**Saccharomyces cerevisiae TAF2, Transcription initiation factor TFIID subunit 2**

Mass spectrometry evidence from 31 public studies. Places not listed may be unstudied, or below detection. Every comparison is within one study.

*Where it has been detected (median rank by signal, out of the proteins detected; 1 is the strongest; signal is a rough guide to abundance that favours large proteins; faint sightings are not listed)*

- cultured cells	#1800 of 3800 (27 studies, middle half 1200 to 2400)

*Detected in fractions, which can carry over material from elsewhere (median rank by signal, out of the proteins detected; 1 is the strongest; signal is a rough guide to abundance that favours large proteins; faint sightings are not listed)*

- cultured cells, chromatin	#150 of 4300 (2 studies, 93 to 210)
- cultured cells, nucleus	#480 of 3400 (1 study)

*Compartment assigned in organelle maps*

- nucleus	yeast cells

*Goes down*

- chromatin fraction of alpha-factor G1-arrested Saccharomyces cerevisiae cells; Zeocin vs untreated, in wild-type cells: 2.9× (n=3)

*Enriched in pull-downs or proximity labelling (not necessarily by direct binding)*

- anti-FLAG pull-downs from Saccharomyces cerevisiae cells; Taf2-Flag pull-down vs untagged strain: 3200× (n=3)
- anti-FLAG pull-downs from Saccharomyces cerevisiae cells; Taf2ΔC1261-Flag pull-down vs untagged strain: 4300× (n=3)